Isosteviol-induced protein changes in Parabacteroides merdae

Isosteviol is a tetracyclic diterpenoid formed from steviol, the aglycone of stevia sweeteners. Exponentially growing anaerobic Parabacteroides merdae cultures were split, and one portion was exposed to 50 µM isosteviol for four hours. It was compared with a portion from the same preculture that received DMSO vehicle.

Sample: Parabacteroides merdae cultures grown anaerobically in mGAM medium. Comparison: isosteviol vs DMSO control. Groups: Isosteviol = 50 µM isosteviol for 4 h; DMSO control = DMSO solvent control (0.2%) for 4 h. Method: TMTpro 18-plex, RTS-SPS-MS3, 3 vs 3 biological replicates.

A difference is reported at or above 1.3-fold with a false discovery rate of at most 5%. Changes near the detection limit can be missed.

Of 2364 proteins tested, 37 were higher and 36 lower in “Isosteviol” than in “DMSO control”.

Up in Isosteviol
Efflux transporter, RND family, MFP subunit (PARMER_02201)  4.2×, 3/3 agree
RND transporter, HAE1/HME family, permease protein (PARMER_02200)  4.1×, 3/3 agree
Outer membrane efflux protein (PARMER_02199)  3.8×, 3/3 agree
Outer membrane protein beta-barrel domain-containing protein (PARMER_03089)  2.4×, 3/3 agree
DUF368 domain-containing protein (PARMER_02338)  2.3×, 3/3 agree
30S ribosomal protein S20 (rpsT)  2.2×, 3/3 agree
Efflux transporter, RND family, MFP subunit (PARMER_02002)  2.2×, 3/3 agree
Uncharacterized protein (PARMER_04014)  2.2×, 3/3 agree
RND transporter, HAE1 family (PARMER_02004)  2.1×, 3/3 agree
Efflux transporter, outer membrane factor lipoprotein, NodT family (PARMER_02005)  2.1×, 3/3 agree
Outer membrane efflux protein (PARMER_04011)  2.1×, 3/3 agree
Carboxypeptidase-like regulatory domain-containing protein (PARMER_04385)  2×, 3/3 agree
Inositol-3-phosphate synthase (PARMER_00415)  1.9×, 3/3 agree
Efflux transporter, RND family, MFP subunit (PARMER_04012)  1.8×, 3/3 agree
TrkA C-terminal domain protein (PARMER_00534)  1.8×, 3/3 agree
ABC transporter, ATP-binding protein (PARMER_02468)  1.7×, 3/3 agree
50S ribosomal protein L30 (rpmD)  1.6×, 3/3 agree
Citrate transporter (PARMER_01927)  1.6×, 3/3 agree
PhoH family protein (PARMER_02358)  1.6×, 3/3 agree
50S ribosomal protein L35 (rpmI)  1.5×, 3/3 agree
Endonuclease (PARMER_01882)  1.5×, 3/3 agree
DUF1232 domain-containing protein (PARMER_00959)  1.5×, 3/3 agree
DUF4925 domain-containing protein (PARMER_02817)  1.5×, 3/3 agree
Outer membrane efflux protein (PARMER_01879)  1.5×, 3/3 agree
30S ribosomal protein S18 (rpsR)  1.5×, 3/3 agree
ATP synthase subunit c (atpE)  1.4×, 3/3 agree
Oxidoreductase, 2-nitropropane dioxygenase family protein (PARMER_03295)  1.4×, 3/3 agree
30S ribosomal protein S21 (rpsU)  1.4×, 3/3 agree
Phosphatidylcholine 1-acylhydrolase (PARMER_01270)  1.4×, 3/3 agree
Efflux transporter, RND family, MFP subunit (PARMER_01881)  1.4×, 3/3 agree
RND transporter, HAE1/HME family, permease protein (PARMER_01880)  1.4×, 3/3 agree
DUF3943 domain-containing protein (PARMER_02302)  1.4×, 3/3 agree
Uncharacterized protein (PARMER_00022)  1.3×, 3/3 agree
Major fimbrial subunit protein N-terminal domain-containing protein (PARMER_01599)  1.3×, 3/3 agree
Polymerase nucleotidyl transferase domain-containing protein (PARMER_02606)  1.3×, 3/3 agree
Uncharacterized protein (PARMER_04387)  1.3×, 3/3 agree
Sulfate adenylyltransferase subunit 1 (cysN)  1.3×, 3/3 agree

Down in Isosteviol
Uncharacterized protein (PARMER_02674)  2.1×, 3/3 agree
Glutamate decarboxylase (PARMER_03646)  2.1×, 3/3 agree
DUF3823 domain-containing protein (PARMER_02700)  2×, 3/3 agree
Porin subfamily (PARMER_02911)  1.9×, 3/3 agree
Glutaminase (glsA)  1.8×, 3/3 agree
Nucleotide sugar dehydrogenase (PARMER_03932)  1.8×, 3/3 agree
Mobilization protein (PARMER_00057)  1.8×, 3/3 agree
Efflux transporter, outer membrane factor lipoprotein, NodT family (PARMER_02530)  1.7×, 3/3 agree
SusD-like N-terminal domain-containing protein (PARMER_02501)  1.6×, 3/3 agree
TonB-linked outer membrane protein, SusC/RagA family (PARMER_02500)  1.6×, 3/3 agree
SusD/RagB family nutrient-binding outer membrane lipoprotein (PARMER_02502)  1.6×, 3/3 agree
Aminotransferase (aspD)  1.6×, 3/3 agree
Aspartate-alanine antiporter (aspT)  1.6×, 3/3 agree
Efflux transporter, RND family, MFP subunit (PARMER_02529)  1.5×, 3/3 agree
Putative glutamate/gamma-aminobutyrate antiporter (PARMER_03642)  1.5×, 3/3 agree
Outer membrane protein beta-barrel domain-containing protein (PARMER_00423)  1.5×, 3/3 agree
Putative beta-lactamase-inhibitor-like PepSY-like domain-containing protein (PARMER_00905)  1.5×, 3/3 agree
NigD-like C-terminal beta sandwich domain-containing protein (PARMER_02587)  1.5×, 3/3 agree
RND transporter, HAE1 family (PARMER_02528)  1.5×, 3/3 agree
Peptidase, M23 family (PARMER_03575)  1.5×, 3/3 agree
Glycosyltransferase, group 1 family protein (PARMER_03936)  1.4×, 3/3 agree
ADP-ribosylglycohydrolase (PARMER_03078)  1.4×, 3/3 agree
RND efflux pump membrane fusion protein barrel-sandwich domain-containing protein (PARMER_02941)  1.4×, 3/3 agree
Uncharacterized protein (PARMER_02996)  1.4×, 3/3 agree
DUF4136 domain-containing protein (PARMER_00424)  1.4×, 3/3 agree
Inosine-uridine preferring nucleoside hydrolase (PARMER_02326)  1.4×, 3/3 agree
Bacterial transferase hexapeptide repeat protein (PARMER_03939)  1.4×, 3/3 agree
Outer membrane efflux protein (PARMER_02940)  1.3×, 3/3 agree
Glycosyl hydrolase, family 31 (PARMER_01023)  1.3×, 3/3 agree
DUF4251 domain-containing protein (PARMER_04044)  1.3×, 3/3 agree
Radical SAM core domain-containing protein (PARMER_03675)  1.3×, 3/3 agree
Glycosyl hydrolase-like 10 domain-containing protein (PARMER_00604)  1.3×, 3/3 agree
Glycosyltransferase, WecB/TagA/CpsF family (PARMER_03940)  1.3×, 3/3 agree
SusD family protein (PARMER_03134)  1.3×, 3/3 agree
Putative beta-lactamase-inhibitor-like PepSY-like domain-containing protein (PARMER_03917)  1.3×, 3/3 agree
Glycoside hydrolase family 65 (PARMER_03353)  1.3×, 3/3 agree

The largest increases, about four-fold, are the membrane fusion, permease and outer-membrane components of a single RND efflux system. Two further RND efflux systems also rise, consistent with the cell exporting the compound. Decreases include glutamate decarboxylase, glutaminase, a glutamate/GABA antiporter and a SusC/SusD pair; several of the decreased proteins are also low in pre-exposure cultures, so some of this may reflect slower growth.